## Chlamydomonas reinhardtii ALB3.2 Inner membrane ALBINO3-like protein 2, chloroplastic

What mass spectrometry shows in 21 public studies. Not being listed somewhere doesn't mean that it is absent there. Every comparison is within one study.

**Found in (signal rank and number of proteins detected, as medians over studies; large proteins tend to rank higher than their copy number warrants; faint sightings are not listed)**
• cultured cells	rank 730 of 2600 (18 studies, middle half 630 to 990)

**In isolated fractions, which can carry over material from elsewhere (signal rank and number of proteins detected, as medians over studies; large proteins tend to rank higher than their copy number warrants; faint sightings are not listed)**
• chloroplasts, thylakoid membranes	rank 86 of 380 (1 study)
• thylakoids, BN-PAGE gel region	rank 170 of 820 (1 study)
• cultured cells, thylakoid membranes	rank 300 of 1300 (1 study)

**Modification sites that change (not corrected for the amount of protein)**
• T325 phosphorylation (Q8LKI3): Chlamydomonas reinhardtii cells grown photoautotrophically in TP medium (strains CC-124, CC-125 and CC-4375 IFT46::YFP) | high light for 24 h vs normal light | 2.2-fold lower (n=12)